== Proteome of mouse microglial cells expressing YFP after light exposure (rows 1–247 of 2475) ==

Mouse microglial cells were engineered to express yellow fluorescent protein (YFP) alone and then illuminated. They are the control arm of an optogenetic experiment that compares them with microglia expressing a light-responsive construct called ETA under the same light treatment. Whole cells were lysed in urea buffer and analysed by label-free proteomics.

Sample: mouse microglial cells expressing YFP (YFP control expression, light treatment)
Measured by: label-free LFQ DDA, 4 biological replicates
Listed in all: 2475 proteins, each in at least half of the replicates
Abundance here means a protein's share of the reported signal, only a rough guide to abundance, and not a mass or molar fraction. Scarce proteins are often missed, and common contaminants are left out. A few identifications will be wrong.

Rank,Gene,Protein,Amount (%),Seen in
1,Hist1h2bp/H2bc4/H2bc18/…,Histone H2B type 1-P,2.7,4/4
2,H4c1,Histone H4,2.1,4/4
3,Actb,"Actin, cytoplasmic 1",1.5,4/4
4,Eef1a1,Elongation factor 1-alpha 1,1.3,4/4
5,Gapdh,Glyceraldehyde-3-phosphate dehydrogenase,1.1,4/4
6,Eno1,Alpha-enolase,0.98,4/4
7,Hsp90aa1,Heat shock protein HSP 90-alpha,0.93,4/4
8,H2az2/H2az1,Histone H2A.V,0.86,4/4
9,Pkm,Pyruvate kinase PKM,0.8,4/4
10,Actc1/Acta1/Actg2/…,"Actin, alpha cardiac muscle 1",0.76,4/4
11,Ncl,Nucleolin,0.74,4/4
12,Rps27a/Uba52/Ubb/…,Ubiquitin-ribosomal protein eS31 fusion protein,0.66,4/4
13,Rpl21,Large ribosomal subunit protein eL21,0.63,4/4
14,Slc25a5,ADP/ATP translocase 2,0.63,4/4
15,Tuba1b/Tuba4a,Tubulin alpha-1B chain,0.62,4/4
16,Rps23,Small ribosomal subunit protein uS12,0.62,4/4
17,H1-2,Histone H1.2,0.61,4/4
18,Rpl27a,Large ribosomal subunit protein uL15,0.6,4/4
19,Rpl3,Large ribosomal subunit protein uL3,0.57,4/4
20,Hspa8,Heat shock cognate 71 kDa protein,0.57,4/4
21,Rpl28,Large ribosomal subunit protein eL28,0.57,4/4
22,Hsp90ab1,Heat shock protein HSP 90-beta,0.57,4/4
23,Rpl29,Large ribosomal subunit protein eL29,0.56,4/4
24,Rpl13,Large ribosomal subunit protein eL13,0.56,4/4
25,Rps26,Small ribosomal subunit protein eS26,0.53,4/4
26,Rps3a,Small ribosomal subunit protein eS1,0.53,4/4
27,Rps25,Small ribosomal subunit protein eS25,0.52,4/4
28,Rpl22,Large ribosomal subunit protein eL22,0.52,4/4
29,Rps7,Small ribosomal subunit protein eS7,0.52,4/4
30,Rpl7a,Large ribosomal subunit protein eL8,0.51,4/4
31,Rpl7,Large ribosomal subunit protein uL30,0.51,4/4
32,Rpl14,Large ribosomal subunit protein eL14,0.51,4/4
33,Rpl18,Large ribosomal subunit protein eL18,0.5,4/4
34,Rpl8,Large ribosomal subunit protein uL2,0.5,4/4
35,Hmgb2,High mobility group protein B2,0.49,4/4
36,Rpl24,Large ribosomal subunit protein eL24,0.49,4/4
37,Rpl4,Large ribosomal subunit protein uL4,0.48,4/4
38,Rpl5,Large ribosomal subunit protein uL18,0.48,4/4
39,Rpl32,Large ribosomal subunit protein eL32,0.47,4/4
40,Rpl19,Large ribosomal subunit protein eL19,0.47,4/4
41,Ldha,L-lactate dehydrogenase A chain,0.47,4/4
42,Eef2,Elongation factor 2,0.46,4/4
43,Rpl13a,Large ribosomal subunit protein uL13,0.45,4/4
44,Rpl35,Large ribosomal subunit protein uL29,0.45,4/4
45,Rps8,Small ribosomal subunit protein eS8,0.45,4/4
46,Rps24,Small ribosomal subunit protein eS24,0.44,4/4
47,Eif4a1,Eukaryotic initiation factor 4A-I,0.43,4/4
48,Rpl36,Large ribosomal subunit protein eL36,0.43,4/4
49,Rpl23a,Large ribosomal subunit protein uL23,0.41,4/4
50,Hmgb1,High mobility group protein B1,0.41,4/4
51,Rpl6,Large ribosomal subunit protein eL6,0.4,4/4
52,Set,Protein SET,0.39,4/4
53,Rpl27,Large ribosomal subunit protein eL27,0.39,4/4
54,Rpl18a,Large ribosomal subunit protein eL20,0.37,4/4
55,Cfl1,Cofilin-1,0.36,4/4
56,Rps6,Small ribosomal subunit protein eS6,0.36,4/4
57,Rpl26,Large ribosomal subunit protein uL24,0.35,4/4
58,Rpl15,Large ribosomal subunit protein eL15,0.34,4/4
59,H1-4,Histone H1.4,0.34,4/4
60,Rpl17,Large ribosomal subunit protein uL22,0.34,4/4
61,Ywhae,14-3-3 protein epsilon,0.34,4/4
62,Rpl10/Rpl10l,Large ribosomal subunit protein uL16,0.33,4/4
63,Rpl38,Large ribosomal subunit protein eL38,0.33,4/4
64,Pa2g4,Proliferation-associated protein 2G4,0.32,4/4
65,Rpl34,Large ribosomal subunit protein eL34,0.32,4/4
66,Ppia,Peptidyl-prolyl cis-trans isomerase A,0.31,4/4
67,Hnrnpc,Heterogeneous nuclear ribonucleoproteins C1/C2,0.3,4/4
68,Rpl37a,Large ribosomal subunit protein eL43,0.3,4/4
69,Pgam1,Phosphoglycerate mutase 1,0.29,4/4
70,Rps9,Small ribosomal subunit protein uS4,0.29,4/4
71,Fau,Ubiquitin-like FUBI-ribosomal protein eS30 fusion protein,0.28,4/4
72,Pgk1,Phosphoglycerate kinase 1,0.28,4/4
73,Gpnmb,Transmembrane glycoprotein NMB,0.28,4/4
74,Atp5f1b,"ATP synthase F(1) complex catalytic subunit beta, mitochondrial",0.27,4/4
75,Fabp5,Fatty acid-binding protein 5,0.27,4/4
76,Ybx1,Y-box-binding protein 1,0.26,4/4
77,Rpl31,Large ribosomal subunit protein eL31,0.26,4/4
78,Npm1,Nucleophosmin,0.25,4/4
79,Rps4x,Small ribosomal subunit protein eS4,0.25,4/4
80,Tubb5,Tubulin beta-5 chain,0.25,4/4
81,Rps17,Small ribosomal subunit protein eS17,0.25,4/4
82,Vdac2,Non-selective voltage-gated ion channel VDAC2,0.25,4/4
83,Rpl30,Large ribosomal subunit protein eL30,0.24,4/4
84,Rps3,Small ribosomal subunit protein uS3,0.24,4/4
85,Rpl39,Large ribosomal subunit protein eL39,0.24,4/4
86,Prdx1,Peroxiredoxin-1,0.23,4/4
87,Psmd11,26S proteasome non-ATPase regulatory subunit 11,0.23,4/4
88,Mybbp1a,Myb-binding protein 1A,0.23,4/4
89,Rps18,Small ribosomal subunit protein uS13,0.22,4/4
90,Got2,"Aspartate aminotransferase, mitochondrial",0.22,4/4
91,Nme2,Nucleoside diphosphate kinase B,0.22,4/4
92,Mdh2,"Malate dehydrogenase, mitochondrial",0.21,4/4
93,Rps11,Small ribosomal subunit protein uS17,0.21,4/4
94,Hspd1,"60 kDa heat shock protein, mitochondrial",0.21,4/4
95,Cap1,Adenylyl cyclase-associated protein 1,0.2,4/4
96,H2ac20/Hist2h2aa1,Histone H2A type 2-C,0.2,4/4
97,Anxa5,Annexin A5,0.2,4/4
98,Eef1g,Elongation factor 1-gamma,0.2,4/4
99,Msn,Moesin,0.19,4/4
100,Hspa5,Endoplasmic reticulum chaperone BiP,0.19,4/4
101,Hmga1,High mobility group protein HMG-I/HMG-Y,0.19,4/4
102,Srsf3,Serine/arginine-rich splicing factor 3,0.18,4/4
103,Rps15,Small ribosomal subunit protein uS19,0.18,4/4
104,S100a4,Protein S100-A4,0.18,4/4
105,Hnrnpa3,Heterogeneous nuclear ribonucleoprotein A3,0.18,4/4
106,Gpi,Glucose-6-phosphate isomerase,0.18,4/4
107,Aldoa,Fructose-bisphosphate aldolase A,0.18,4/4
108,Hsp90b1,Endoplasmin,0.17,4/4
109,Fabp4,"Fatty acid-binding protein, adipocyte",0.17,4/4
110,Pfn1,Profilin-1,0.17,4/4
111,Rack1,Small ribosomal subunit protein RACK1,0.17,4/4
112,Slc25a3,Solute carrier family 25 member 3,0.17,4/4
113,Srsf2,Serine/arginine-rich splicing factor 2,0.17,4/4
114,Vim,Vimentin,0.17,4/4
115,Hnrnpu,Heterogeneous nuclear ribonucleoprotein U,0.17,4/4
116,Esd,S-formylglutathione hydrolase,0.16,4/4
117,Tpi1,Triosephosphate isomerase,0.16,4/4
118,Atp5f1a,"ATP synthase F(1) complex subunit alpha, mitochondrial",0.16,4/4
119,Rpl9,Large ribosomal subunit protein uL6,0.16,4/4
120,Calr,Calreticulin,0.16,4/4
121,Rplp0,Large ribosomal subunit protein uL10,0.16,4/4
122,Prdx4,Peroxiredoxin-4,0.16,4/4
123,Arf1/Arf3,ADP-ribosylation factor 1,0.16,4/4
124,Rab6a,Ras-related protein Rab-6A,0.16,4/4
125,Srsf5,Serine/arginine-rich splicing factor 5,0.16,4/4
126,Eif1ax,"Eukaryotic translation initiation factor 1A, X-chromosomal",0.15,4/4
127,Rps15a,Small ribosomal subunit protein uS8,0.15,4/4
128,Ran,GTP-binding nuclear protein Ran,0.15,4/4
129,Rps16,Small ribosomal subunit protein uS9,0.15,4/4
130,Ssb,Lupus La protein homolog,0.15,4/4
131,Eif2s2,Eukaryotic translation initiation factor 2 subunit 2,0.14,4/4
132,Hnrnpa1,Heterogeneous nuclear ribonucleoprotein A1,0.14,4/4
133,Tkt,Transketolase,0.14,4/4
134,Phgdh,D-3-phosphoglycerate dehydrogenase,0.14,4/4
135,Plek,Pleckstrin,0.14,4/4
136,Pgd,"6-phosphogluconate dehydrogenase, decarboxylating",0.13,4/4
137,Rpl10a,Large ribosomal subunit protein uL1,0.13,4/4
138,Eif2s3x/Eif2s3y,"Eukaryotic translation initiation factor 2 subunit 3, X-linked",0.13,4/4
139,Lmna,Prelamin-A/C,0.13,4/4
140,Slc25a4,ADP/ATP translocase 1,0.13,4/4
141,Hnrnpf,Heterogeneous nuclear ribonucleoprotein F,0.13,4/4
142,Rab1a,Ras-related protein Rab-1A,0.13,4/4
143,Rps14,Small ribosomal subunit protein uS11,0.13,4/4
144,Hnrnpa2b1,Heterogeneous nuclear ribonucleoproteins A2/B1,0.13,4/4
145,Arhgdia,Rho GDP-dissociation inhibitor 1,0.13,4/4
146,Cct3,T-complex protein 1 subunit gamma,0.13,4/4
147,Naca,"Nascent polypeptide-associated complex subunit alpha, muscle-specific form",0.13,4/4
148,Ywhaz,14-3-3 protein zeta/delta,0.13,4/4
149,Rps27,Small ribosomal subunit protein eS27,0.13,4/4
150,Srsf7,Serine/arginine-rich splicing factor 7,0.13,4/4
151,Mki67,Proliferation marker protein Ki-67,0.13,4/4
152,Cstb,Cystatin-B,0.12,4/4
153,H1-5,Histone H1.5,0.12,4/4
154,Cbx1,Chromobox protein homolog 1,0.12,4/4
155,Sh3bgrl3,SH3 domain-binding glutamic acid-rich-like protein 3,0.12,4/4
156,Cct2,T-complex protein 1 subunit beta,0.12,4/4
157,Aprt,Adenine phosphoribosyltransferase,0.12,4/4
158,Rps5,Small ribosomal subunit protein uS7,0.12,4/4
159,Lgals1,Galectin-1,0.12,4/4
160,Rpl36a,Large ribosomal subunit protein eL42,0.12,4/4
161,Rcc2,Protein RCC2,0.12,4/4
162,Rsl1d1,Ribosomal L1 domain-containing protein 1,0.12,4/4
163,Vdac1,Non-selective voltage-gated ion channel VDAC1,0.12,4/4
164,Ahcy,Adenosylhomocysteinase,0.11,4/4
165,Eif3d,Eukaryotic translation initiation factor 3 subunit D,0.11,4/4
166,Arpc1b,Actin-related protein 2/3 complex subunit 1B,0.11,4/4
167,Lamp1,Lysosome-associated membrane glycoprotein 1,0.11,4/4
168,Cct8,T-complex protein 1 subunit theta,0.11,4/4
169,Nars1,"Asparagine--tRNA ligase, cytoplasmic",0.11,4/4
170,Naa15,"N-alpha-acetyltransferase 15, NatA auxiliary subunit",0.11,4/4
171,Ptpn6,Tyrosine-protein phosphatase non-receptor type 6,0.11,4/4
172,Eif3c,Eukaryotic translation initiation factor 3 subunit C,0.11,4/4
173,Rpl35a,Large ribosomal subunit protein eL33,0.11,4/4
174,Coro1a,Coronin-1A,0.11,4/4
175,Serpinb6,Serpin B6,0.11,4/4
176,Rbm8a,RNA-binding protein 8A,0.11,4/4
177,Ddx39a,ATP-dependent RNA helicase DDX39A,0.11,4/4
178,Ddx21,Nucleolar RNA helicase 2,0.11,4/4
179,Tcp1,T-complex protein 1 subunit alpha,0.11,4/4
180,Eftud2,116 kDa U5 small nuclear ribonucleoprotein component,0.1,4/4
181,Srsf1,Serine/arginine-rich splicing factor 1,0.1,4/4
182,Atp1a1,Sodium/potassium-transporting ATPase subunit alpha-1,0.1,4/4
183,Bcl2l1,Bcl-2-like protein 1,0.1,3/4
184,Pfkm,"ATP-dependent 6-phosphofructokinase, muscle type",0.1,4/4
185,Rpsa,Small ribosomal subunit protein uS2,0.1,4/4
186,Ahsa1,Activator of 90 kDa heat shock protein ATPase homolog 1,0.098,4/4
187,Canx,Calnexin,0.098,4/4
188,Capg,Macrophage-capping protein,0.097,4/4
189,Atp6v0c,V-type proton ATPase 16 kDa proteolipid subunit c,0.097,4/4
190,Atp6v1a,V-type proton ATPase catalytic subunit A,0.096,4/4
191,Rpl11,Large ribosomal subunit protein uL5,0.096,4/4
192,Ctsb,Cathepsin B,0.095,4/4
193,Rpl23,Large ribosomal subunit protein uL14,0.095,4/4
194,Tmed10,Transmembrane emp24 domain-containing protein 10,0.093,4/4
195,Mtco2,Cytochrome c oxidase subunit 2,0.093,4/4
196,Eif2s1,Eukaryotic translation initiation factor 2 subunit 1,0.093,4/4
197,Acadvl,"Very long-chain specific acyl-CoA dehydrogenase, mitochondrial",0.093,4/4
198,Tuba1c,Tubulin alpha-1C chain,0.093,4/4
199,Gsn,Gelsolin,0.093,4/4
200,Actg1,"Actin, cytoplasmic 2",0.092,3/4
201,Pcna,Proliferating cell nuclear antigen,0.09,4/4
202,Lgals3,Galectin-3,0.088,4/4
203,Nudc,Nuclear migration protein nudC,0.087,4/4
204,Nop56,Nucleolar protein 56,0.087,4/4
205,Dapk1,Death-associated protein kinase 1,0.087,4/4
206,Lrrc59,Leucine-rich repeat-containing protein 59,0.086,4/4
207,Macroh2a1,Core histone macro-H2A.1,0.086,4/4
208,Hspa9,"Stress-70 protein, mitochondrial",0.086,4/4
209,Cltc,Clathrin heavy chain 1,0.086,4/4
210,Cct6a,T-complex protein 1 subunit zeta,0.085,4/4
211,Psmd2,26S proteasome non-ATPase regulatory subunit 2,0.085,4/4
212,Cct5,T-complex protein 1 subunit epsilon,0.085,4/4
213,Phb2,Prohibitin-2,0.085,4/4
214,Nop2,28S rRNA (cytosine-C(5))-methyltransferase,0.084,4/4
215,Lcp1,Plastin-2,0.084,4/4
216,Arpc4,Actin-related protein 2/3 complex subunit 4,0.083,4/4
217,Kpnb1,Importin subunit beta-1,0.083,4/4
218,Psat1,Phosphoserine aminotransferase,0.082,4/4
219,Anxa2,Annexin A2,0.081,4/4
220,Wdr1,WD repeat-containing protein 1,0.081,4/4
221,Gdi2,Rab GDP dissociation inhibitor beta,0.081,4/4
222,Eif3b,Eukaryotic translation initiation factor 3 subunit B,0.081,4/4
223,Apex1,DNA repair nuclease/redox regulator APEX1,0.08,4/4
224,Rps2,Small ribosomal subunit protein uS5,0.08,4/4
225,Hnrnph1,Heterogeneous nuclear ribonucleoprotein H,0.079,4/4
226,Cotl1,Coactosin-like protein,0.079,4/4
227,Pdia3,Protein disulfide-isomerase A3,0.079,4/4
228,Myh9,Myosin-9,0.078,4/4
229,Ywhag,14-3-3 protein gamma,0.078,4/4
230,Cct4,T-complex protein 1 subunit delta,0.078,4/4
231,Rars1,"Arginine--tRNA ligase, cytoplasmic",0.078,4/4
232,G6pdx,Glucose-6-phosphate 1-dehydrogenase X,0.078,4/4
233,Odf2l,Protein BCAP,0.078,3/4
234,Hk3,Hexokinase-3,0.077,4/4
235,Eef1d,Elongation factor 1-delta,0.077,4/4
236,Cd44,CD44 antigen,0.077,4/4
237,Tra2b,Transformer-2 protein homolog beta,0.076,4/4
238,Eif5a,Eukaryotic translation initiation factor 5A-1,0.075,4/4
239,Btf3,Transcription factor BTF3,0.075,4/4
240,Nop58,Nucleolar protein 58,0.075,4/4
241,Soat1,Sterol O-acyltransferase 1,0.075,4/4
242,P4hb,Protein disulfide-isomerase,0.075,4/4
243,Cs,"Citrate synthase, mitochondrial",0.075,4/4
244,Slc16a3,Monocarboxylate transporter 4,0.074,4/4
245,Arhgdib,Rho GDP-dissociation inhibitor 2,0.074,4/4
246,Tubb6,Tubulin beta-6 chain,0.074,4/4
247,Dkc1,H/ACA ribonucleoprotein complex subunit DKC1,0.074,4/4

The most abundant proteins are histones, ribosomal proteins, actin, translation elongation factors and glycolytic enzymes such as Gapdh, enolase, pyruvate kinase and lactate dehydrogenase A, a profile typical of proliferating cultured cells. Further down, the immunoproteasome subunit Psmb8 points to the myeloid immune identity of the cells.